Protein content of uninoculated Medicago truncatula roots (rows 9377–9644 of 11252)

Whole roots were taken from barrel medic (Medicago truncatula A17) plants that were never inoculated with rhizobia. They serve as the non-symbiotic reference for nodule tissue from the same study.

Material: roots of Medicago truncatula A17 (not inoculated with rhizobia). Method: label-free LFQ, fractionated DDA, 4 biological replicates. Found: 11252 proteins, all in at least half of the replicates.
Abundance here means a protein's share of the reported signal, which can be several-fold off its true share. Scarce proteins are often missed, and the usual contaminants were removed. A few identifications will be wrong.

| Id | Description | Share (ppm) | Seen in |
| --- | --- | --- | --- |
| 11414230 | C2HC zinc finger plants domain-containing protein | 4.7 | 4/4 |
| 25487895 | Expansin | 4.7 | 4/4 |
| 25492470 | Cytochrome P450 family flavone synthase | 4.7 | 4/4 |
| A0A072UMH1 | Cellulose synthase-like protein D3 | 4.7 | 4/4 |
| 11407117 | 50S ribosomal L24-like protein | 4.7 | 4/4 |
| 11424498 | Plant organelle RNA recognition domain protein | 4.7 | 4/4 |
| MTR_7g029065 | Transcription initiation factor TFIID subunit-like protein, putative | 4.7 | 4/4 |
| 11444446 | PLATZ transcription factor family protein | 4.7 | 3/4 |
| A0A072V0Q2 | Methyl-CpG-binding domain protein | 4.7 | 4/4 |
| 25483712 | Transmembrane protein, putative | 4.7 | 4/4 |
| MTR_1g100627 | Low-temperature-induced 65 kDa protein | 4.7 | 4/4 |
| 11440464 | Putative tetratricopeptide-like helical domain-containing protein | 4.7 | 4/4 |
| G7LB90 | BZIP family transcription factor | 4.7 | 4/4 |
| 11409450 | BEL1-related homeotic protein | 4.7 | 4/4 |
| MTR_5g025330 | Nodulin MtN21/EamA-like transporter family protein | 4.7 | 4/4 |
| MTR_4g034750 | 50S ribosomal protein L16 | 4.7 | 4/4 |
| 11435199 | DCL protein | 4.7 | 3/4 |
| G7LF46 | Disease resistance protein (TIR-NBS-LRR class) | 4.7 | 4/4 |
| 11420743 | Transmembrane protein, putative | 4.7 | 3/4 |
| 25497720 | Acetyltransferase (GNAT) domain protein | 4.7 | 3/4 |
| 25492975 | Transmembrane protein, putative | 4.7 | 4/4 |
| 11425048 | Cactus-binding carboxy-terminal, cactin protein | 4.7 | 4/4 |
| 25479622 | Lectin receptor kinase | 4.7 | 3/4 |
| 25483303 | Condensin complex subunit 1 | 4.7 | 4/4 |
| 25502578 | Putative cadmium-transporting ATPase | 4.7 | 4/4 |
| 11414391 | Late embryogenesis abundant protein | 4.7 | 4/4 |
| A0A072U7C8 | COBRA-like protein | 4.7 | 4/4 |
| 11440646 | DNA repair and recombination protein | 4.7 | 4/4 |
| MTR_6g016295 | Putative amino acid transporter, transmembrane domain-containing protein | 4.7 | 3/4 |
| MTR_3g105760 | AarF domain kinase | 4.7 | 4/4 |
| 25482242 | Peptide/nitrate transporter plant | 4.7 | 4/4 |
| A0A072URY6 | Alpha-rhamnosidase-like protein | 4.7 | 4/4 |
| 25501878 | Polyadenylate-binding protein II | 4.7 | 4/4 |
| G7IA91 | Cysteine proteinase superfamily protein | 4.7 | 4/4 |
| MTR_3g113790 | Abscisic acid-responsive (TB2/DP1, HVA22) family protein | 4.7 | 4/4 |
| A0A072VMG8 | Auxin-induced protein | 4.7 | 4/4 |
| A0A072UHY2 | Haloacid dehalogenase-like hydrolase | 4.7 | 4/4 |
| 25492372 | Coiled-coil SMC6 And NSE5 INteracting (CANIN) domain-containing protein | 4.7 | 4/4 |
| MTR_8g093330 | Uridylate kinase | 4.7 | 4/4 |
| 11425716 | Peroxidase | 4.7 | 4/4 |
| 25490585 | 2-hydroxyisoflavanone dehydratase | 4.7 | 4/4 |
| 11445243 | Ferredoxin | 4.7 | 4/4 |
| 25501536 | LRR receptor-like kinase | 4.7 | 4/4 |
| MTR_4g075160 | Uncharacterized protein | 4.7 | 4/4 |
| 25489328 | L-type lectin-domain receptor kinase IV.2-like protein | 4.7 | 4/4 |
| 11430500 | Putative F-box domain, leucine-rich repeat domain, L domain-containing protein | 4.7 | 4/4 |
| G7KDE4 | Carboxy-terminal region remorin | 4.7 | 3/4 |
| G7ISL3 | BRCT domain DNA repair protein | 4.7 | 4/4 |
| MTR_7g112710 | Transmembrane protein, putative | 4.6 | 4/4 |
| A0A072U4Q2 | Haloacid dehalogenase-like hydrolase | 4.6 | 4/4 |
| 11416800 | Plastid transcriptionally active protein | 4.6 | 4/4 |
| 25493516 | Cytochrome P450 family protein | 4.6 | 4/4 |
| MTR_4g099400 | Expansin-B1-like protein | 4.6 | 4/4 |
| MTR_5g090740 | AAA domain protein | 4.6 | 3/4 |
| MTR_6g015795 | Carbohydrate-binding protein of the ER protein | 4.6 | 3/4 |
| 11428779 | Alpha/beta hydrolase family protein | 4.6 | 4/4 |
| 11422876 | Amine oxidase | 4.6 | 3/4 |
| 25484718 | Hepatocellular carcinoma-associated antigen 59 | 4.6 | 4/4 |
| 11416820 | Putative RNA helicase transcription factor C3H family | 4.6 | 4/4 |
| 11422911 | Putative RNA recognition motif domain, nucleotide-binding alpha-beta plait domain-containing protein | 4.6 | 4/4 |
| A8W463 | Putative aminoacyltransferase, E1 ubiquitin-activating enzyme | 4.6 | 3/4 |
| 11445481 | NLI interacting factor-like phosphatase | 4.6 | 4/4 |
| 25490549 | Polygalacturonase/glycoside hydrolase family protein | 4.6 | 4/4 |
| 11441814 | Carboxypeptidase | 4.6 | 4/4 |
| A0A072U5S4 | Zinc finger matrin type 2 | 4.6 | 4/4 |
| A0A072V7X4 | Putative transcription factor SBP family | 4.6 | 4/4 |
| 25483077 | Core-2/I-branching enzyme | 4.6 | 4/4 |
| 11425403 | Putative diacylglycerol O-acyltransferase | 4.6 | 4/4 |
| 11409239 | Long-chain fatty acyl CoA ligase, putative | 4.6 | 4/4 |
| 11413475 | Josephin-2 protein | 4.6 | 4/4 |
| 11432610 | Serine/Threonine kinase domain protein | 4.6 | 4/4 |
| 25495863 | Syntaxin of plants 122 protein | 4.6 | 4/4 |
| 11416406 | Group 1 family glycosyltransferase | 4.6 | 4/4 |
| 11407498 | Pectinesterase | 4.6 | 4/4 |
| 25483952 | Transmembrane protein, putative | 4.6 | 4/4 |
| A0A072UXF8 | Putative Zinc finger, RanBP2-type, nucleotide-binding alpha-beta plait domain-containing protein | 4.6 | 4/4 |
| G7J513 | Protein BCCIP homolog | 4.6 | 3/4 |
| 25500862 | Transmembrane protein, putative | 4.6 | 4/4 |
| A0A072U320 | Zinc finger (Ran-binding) family protein | 4.6 | 4/4 |
| 25491551 | Plant inositol phosphorylceramide synthase | 4.6 | 4/4 |
| A0A072U788 | Octicosapeptide/phox/Bem1p domain kinase superfamily protein | 4.6 | 3/4 |
| MTR_2g105190 | Multidrug resistance-associated protein ABC domain protein | 4.6 | 4/4 |
| 25484972 | Calmodulin-domain kinase CDPK protein | 4.6 | 4/4 |
| 11437265 | MAP kinase kinase | 4.6 | 4/4 |
| 11410138 | Putative Ccc1 family protein | 4.6 | 4/4 |
| 11430468 | Armadillo/beta-catenin repeat protein | 4.6 | 4/4 |
| 25479569 | NADP-dependent alkenal double bond reductase P1 | 4.6 | 4/4 |
| G7IYA5 | CCAAT-binding transcription factor | 4.6 | 4/4 |
| MTR_6g005320 | DEAD-box ATP-dependent RNA helicase | 4.6 | 4/4 |
| 25491519 | Peptide/nitrate transporter plant | 4.6 | 4/4 |
| 11419562 | DNA-binding bromodomain protein, putative | 4.5 | 4/4 |
| 25484564 | OPT family oligopeptide transporter | 4.5 | 4/4 |
| A0A072USK3 | Putative transcription factor bHLH family | 4.5 | 4/4 |
| 11410418 | Executer 1 | 4.5 | 4/4 |
| 11444027 | Putative zinc/iron permease | 4.5 | 2/4 |
| A0A072UCP5 | Cyclic nucleotide gated channel protein | 4.5 | 4/4 |
| 11434526 | Metal-dependent phosphohydrolase | 4.5 | 4/4 |
| 11422126 | Receptor-like serine/threonine-protein kinase | 4.5 | 4/4 |
| 11431277 | Peptidoglycan-binding domain protein | 4.5 | 3/4 |
| 11411531 | Plant/MHM17-10 protein, putative | 4.5 | 4/4 |
| 11421032 | Putative PMR5 domain, PC-Esterase, protein trichome birefringence-like 32/46 | 4.5 | 4/4 |
| A0A072TWQ1 | Alpha/beta fold hydrolase | 4.5 | 4/4 |
| 25487483 | Magnesium transporter | 4.5 | 4/4 |
| G7KUB8 | Putative major facilitator, sugar transporter, major facilitator superfamily | 4.5 | 4/4 |
| MTR_0249s0070 | Putative transcription regulator A20-like family | 4.5 | 4/4 |
| G7JHX1 | At4g15545-like C-terminal domain-containing protein | 4.5 | 3/4 |
| 11436800 | Pathogenesis-related thaumatin family protein | 4.5 | 3/4 |
| A0A072URF9 | Alkaline/neutral invertase | 4.5 | 3/4 |
| A0A072TLZ7 | Lipoxygenase | 4.5 | 4/4 |
| 25495488 | ATP sulfurylase | 4.5 | 4/4 |
| 25490587 | HXXXD-type acyl-transferase family protein | 4.5 | 4/4 |
| A0A072TIY3 | ABC transporter family protein | 4.5 | 4/4 |
| A0A072V322 | DCL protein | 4.5 | 4/4 |
| MTR_5g013150 | Polycomb group protein embryonic flower | 4.5 | 4/4 |
| MTR_3g088545 | Preprotein translocase SecA-like protein | 4.5 | 3/4 |
| 11410697 | Putative sugar phosphate transporter domain-containing protein | 4.5 | 2/4 |
| MTR_4g094742 | NAD(P)-binding rossmann-fold protein, putative | 4.5 | 2/4 |
| 25501726 | RING-type E3 ubiquitin transferase | 4.5 | 4/4 |
| 25486210 | Pectate lyase | 4.5 | 4/4 |
| G7KWP5 | Glucan synthase-like protein | 4.5 | 4/4 |
| 25489021 | Putative transcription factor C3H family | 4.5 | 4/4 |
| MTR_3g082750 | Putative cadmium-transporting ATPase | 4.5 | 4/4 |
| 11407930 | Breast carcinoma amplified sequence 3 protein | 4.5 | 4/4 |
| 25500677 | NBS-LRR type disease resistance protein | 4.5 | 3/4 |
| 25489471 | Outer arm dynein light chain 1 | 4.5 | 4/4 |
| 25500106 | Mannosyltransferase | 4.5 | 4/4 |
| 11417749 | NB-ARC domain disease resistance protein, putative | 4.5 | 4/4 |
| MTR_2g048375 | Phototropic-responsive NPH3 family protein | 4.5 | 3/4 |
| 25485028 | Polyadenylate-binding protein | 4.5 | 4/4 |
| 11417780 | Putative transcription factor WD40-like family | 4.5 | 4/4 |
| 11407989 | Heavy-metal-associated domain protein | 4.5 | 4/4 |
| 11444564 | Putative PMR5 domain, PC-Esterase, protein trichome birefringence-like 37/38 | 4.5 | 4/4 |
| MTR_5g430710 | Starch synthase | 4.5 | 2/4 |
| 11423672 | Putative tyrosine decarboxylase | 4.5 | 4/4 |
| G7IG52 | MIT domain protein | 4.5 | 4/4 |
| CYP78A29 | Cytochrome P450 family 78 protein | 4.4 | 4/4 |
| G7I503 | Putative monosaccharide-transporting ATPase | 4.4 | 4/4 |
| 25493029 | Phosphatidylinositol-4-phosphate 5-kinase family protein | 4.4 | 4/4 |
| 11446129 | Cobalt ion transmembrane transporters protein | 4.4 | 3/4 |
| 11431993 | NAD(P)-binding rossmann-fold protein | 4.4 | 4/4 |
| 11426682 | Serine/Threonine kinase family protein | 4.4 | 4/4 |
| 11446121 | Cyclin-dependent kinase | 4.4 | 3/4 |
| 25489714 | Broad-complex, tramtrack and bric A brac protein | 4.4 | 3/4 |
| 25486118 | Glucose-6-phosphate/phosphate translocator-like protein | 4.4 | 3/4 |
| 11432820 | Bromo-adjacent-like (BAH) domain protein | 4.4 | 4/4 |
| 11409011 | Putative transcription factor WD40-like family | 4.4 | 4/4 |
| A0A072V664 | CW-type zinc-finger protein | 4.4 | 4/4 |
| A0A072TWB7 | Substrate carrier family protein | 4.4 | 4/4 |
| G7IS57 | Putative Ulp1 peptidase | 4.4 | 4/4 |
| G7LD19 | Amino-terminal domain micro-spherule protein | 4.4 | 4/4 |
| 11429960 | Eukaryotic aspartyl protease family protein | 4.4 | 4/4 |
| 11421841 | MID1-complementing activity-like protein | 4.4 | 4/4 |
| G7JBA9 | NF-X1-type zinc finger protein NFXL2 | 4.4 | 4/4 |
| A0A072ULA0 | DUF3755 family protein | 4.4 | 3/4 |
| 11423951 | MAP kinase kinase kinase-like protein | 4.4 | 4/4 |
| 25492033 | Histone-lysine N-methyltransferase ATXR3 | 4.4 | 2/4 |
| 11429243 | Magnesium transporter CorA family protein | 4.4 | 4/4 |
| 11423747 | Putative transcription factor WRKY family | 4.4 | 4/4 |
| 25488116 | Chaperone DnaJ-domain protein | 4.4 | 4/4 |
| MTR_5g010050 | SnoaL-like domain protein | 4.4 | 4/4 |
| MTR_1g110090 | Wall-associated receptor kinase galacturonan-binding protein | 4.4 | 4/4 |
| A0A072UNV2 | RNA recognition motif | 4.4 | 4/4 |
| 25486267 | Myb/SANT-like DNA-binding domain protein | 4.4 | 4/4 |
| 25499725 | Putative cyanobacterial aminoacyl-tRNA synthetase, CAAD domain, protein CURVATURE THYLAKOID 1 | 4.4 | 4/4 |
| 25485568 | Hemerythrin HHE cation-binding domain protein | 4.4 | 4/4 |
| 25481969 | Histidine kinase cytokinin receptor | 4.4 | 3/4 |
| 11430098 | DEAD-box ATP-dependent RNA helicase | 4.4 | 4/4 |
| 25485045 | Carboxypeptidase D-like protein | 4.4 | 4/4 |
| 25495478 | Putative amino acid transporter, transmembrane domain-containing protein | 4.4 | 3/4 |
| 25482447 | Wound-responsive family protein | 4.4 | 4/4 |
| 11443418 | Putative succinate dehydrogenase (Quinone) | 4.4 | 4/4 |
| A0A072U5M5 | Putative NAD(P)H oxidase (H(2)O(2)-forming) | 4.4 | 4/4 |
| 11415585 | DUF247 domain protein | 4.4 | 4/4 |
| 11405725 | Receptor-like serine/threonine-protein kinase | 4.4 | 3/4 |
| 11440437 | Nucleolar gar2-like protein | 4.4 | 4/4 |
| A0A072U7M1 | C4-dicarboxylate transporter/malic acid transporter | 4.4 | 4/4 |
| MTR_1g031540 | Receptor-like kinase | 4.4 | 4/4 |
| 11437372 | PPR containing plant-like protein | 4.4 | 4/4 |
| G7JRC5 | Putative nucleotide-binding alpha-beta plait domain-containing protein | 4.4 | 4/4 |
| 11418111 | Putative transcription factor C2H2 family | 4.4 | 4/4 |
| 11437611 | Disease resistance protein (TIR-NBS-LRR class) | 4.4 | 4/4 |
| 25483068 | ABC1/COQ8 Serine/Threonine kinase | 4.4 | 4/4 |
| 25495300 | ATP-dependent RNA helicase SUPV3L1 | 4.4 | 4/4 |
| 11411770 | Receptor-like serine/threonine-protein kinase | 4.4 | 4/4 |
| 11416229 | Putative transcription factor WD40-like family | 4.3 | 4/4 |
| 25493293 | Amine oxidase | 4.3 | 4/4 |
| MTR_8g052050 | Receptor-like serine/threonine-protein kinase | 4.3 | 4/4 |
| 25484257 | Peptidase S24/S26A/S26B/S26C family protein | 4.3 | 4/4 |
| 11422845 | 2OG-Fe(II) oxygenase family protein | 4.3 | 2/4 |
| 11420038 | Putative auxin-binding protein | 4.3 | 4/4 |
| 11411972 | Mannose-binding lectin superfamily protein | 4.3 | 4/4 |
| 25495703 | Alpha/beta hydrolase fold protein | 4.3 | 3/4 |
| MTR_2g086740 | Casparian strip membrane protein 4 | 4.3 | 4/4 |
| A0A072TVP5 | FTSH extracellular protease family protein | 4.3 | 4/4 |
| A0A072U434 | Carbohydrate-binding X8 domain protein | 4.3 | 4/4 |
| A0A072VMQ2 | ABC transporter family protein | 4.3 | 4/4 |
| I3SP28 | DUF615 family protein | 4.3 | 3/4 |
| G7I408 | Group 1 family glycosyltransferase | 4.3 | 3/4 |
| MTR_2g100130 | Serine/threonine-protein phosphatase PP1 | 4.3 | 4/4 |
| CYP704G5 | Cytochrome P450 family protein | 4.3 | 4/4 |
| 11435836 | Magnesium transporter | 4.3 | 4/4 |
| 11426606 | DUF7705 domain-containing protein | 4.3 | 3/4 |
| MTR_4g046043 | Oral cancer overexpressed protein | 4.3 | 4/4 |
| MTR_0140s0050 | DUF3223 family protein | 4.3 | 4/4 |
| MTR_4g112830 | Kinetochore-like protein | 4.3 | 3/4 |
| A0A072UPT2 | Putative methyltransferase type 12, double-stranded RNA-binding domain-containing protein | 4.3 | 4/4 |
| 25495196 | Potassium transporter | 4.3 | 4/4 |
| G7IM74 | DUF1685 family protein | 4.3 | 4/4 |
| 11409018 | E2F transcription factor | 4.3 | 3/4 |
| A0A072VLJ5 | N-lysine methyltransferase | 4.3 | 4/4 |
| G7JTY2 | Homeodomain transcriptional regulator | 4.3 | 4/4 |
| 11428547 | Putative DNA helicase chromatin remodeling SNF2 family | 4.3 | 4/4 |
| 11440777 | Peptidoglycan-binding LysM domain protein | 4.3 | 4/4 |
| MTR_1g097690 | Type I inositol-1,4,5-trisphosphate 5-phosphatase | 4.3 | 4/4 |
| 25500251 | NAD(P)-binding rossmann-fold protein | 4.3 | 3/4 |
| 25487485 | GDSL-like lipase/acylhydrolase | 4.3 | 4/4 |
| 11433616 | ATP-dependent zinc metalloprotease FTSH protein | 4.3 | 3/4 |
| 11420710 | Transmembrane protein, putative | 4.3 | 4/4 |
| 11443327 | Putative tetratricopeptide-like helical domain, zinc-finger domain-containing protein | 4.3 | 4/4 |
| 25492145 | Cytochrome P450 family 71 protein | 4.3 | 4/4 |
| MTR_6g033350 | Myb DNA-binding domain protein | 4.3 | 4/4 |
| 11405384 | Magnesium transporter | 4.3 | 4/4 |
| G7J7X8 | Flavin containing amine oxidase | 4.3 | 4/4 |
| 25489434 | Putative demethylmenaquinone methyltransferase | 4.3 | 4/4 |
| 11434534 | Laccase | 4.3 | 4/4 |
| A0A072UHW9 | Putative (6-4)DNA photolyase | 4.3 | 4/4 |
| 11427481 | Dynamin-like protein 1E | 4.3 | 4/4 |
| 25484042 | Interactor of constitutive active ROPs-like protein | 4.3 | 4/4 |
| 11418749 | Glycerol-3-phosphate dehydrogenase | 4.3 | 4/4 |
| G7K3G7 | PolI-like B DNA polymerase | 4.3 | 4/4 |
| 11438520 | DUF493 family protein | 4.2 | 4/4 |
| G7L2W9 | AT-hook motif nuclear-localized protein | 4.2 | 4/4 |
| 11439551 | DNA primase large subunit | 4.2 | 4/4 |
| MTR_2g016280 | Non-specific serine/threonine protein kinase | 4.2 | 4/4 |
| A0A072TWJ9 | Cell division cycle-like protein | 4.2 | 4/4 |
| 11428939 | Ubiquitin carboxyl-terminal hydrolase | 4.2 | 4/4 |
| 11414686 | Carbohydrate-binding X8 domain protein | 4.2 | 3/4 |
| 25500212 | FRIGIDA-like protein | 4.2 | 4/4 |
| 25485692 | Plant/T32G24-2 protein | 4.2 | 4/4 |
| 11405809 | ATP-dependent 6-phosphofructokinase | 4.2 | 4/4 |
| 11437215 | MKS1-like protein | 4.2 | 3/4 |
| 11414433 | Receptor-like Serine/Threonine-kinase ALE2-like protein | 4.2 | 4/4 |
| A0A072VTK8 | Lysine-specific histone demethylase-like protein | 4.2 | 4/4 |
| 25480561 | DUF641 family protein | 4.2 | 4/4 |
| 25494102 | DUF789 family protein | 4.2 | 4/4 |
| G7I3B8 | Para-aminobenzoate synthase | 4.2 | 4/4 |
| MTR_7g079420 | Myb-like domain-containing protein | 4.2 | 4/4 |
| 11443025 | Glycoside hydrolase family 17 protein | 4.2 | 4/4 |
| 11416329 | Putative tRNA (Guanosine(18)-2-O)-methyltransferase | 4.2 | 4/4 |
| 11434376 | Alpha/beta fold hydrolase | 4.2 | 4/4 |
| G7JKB2 | Always EARLY-like protein | 4.2 | 4/4 |
| G7JIM7 | Kinesin motor catalytic domain protein | 4.2 | 4/4 |
| A0A072UAU7 | DNA replication factor CDT1-like protein | 4.2 | 4/4 |
| 25483485 | D111/G-patch domain protein | 4.2 | 4/4 |
| 25484515 | Uncharacterized protein | 4.2 | 3/4 |
| 25484361 | Oxidation resistance-like protein | 4.2 | 4/4 |
| G7KCE4 | Inactive shikimate kinase-like protein | 4.2 | 4/4 |
| 11444105 | Disease resistance protein (TIR-NBS-LRR class) | 4.2 | 4/4 |
| A0A072V988 | Gamete-like protein | 4.2 | 2/4 |
| MTR_3g010010 | Transducin/WD40 repeat protein | 4.2 | 4/4 |
| G7JWI8 | Acylamino-acid-releasing enzyme-like protein, putative | 4.2 | 4/4 |
| 11431641 | Subtilisin-like serine protease | 4.2 | 4/4 |
| MTR_4g055920 | DNA-binding and zinc-finger protein | 4.2 | 4/4 |
| 11433451 | Proteinaceous RNase P | 4.2 | 4/4 |
| 11439449 | Putative transaminase | 4.2 | 3/4 |
| 25502579 | Disease resistance protein (CC-NBS-LRR class) family protein | 4.2 | 4/4 |
| 11410109 | Putative pseudouridylate synthase, tRNA pseudouridine(38-40) synthase | 4.2 | 4/4 |
| 11434079 | DUF1442 family protein | 4.2 | 4/4 |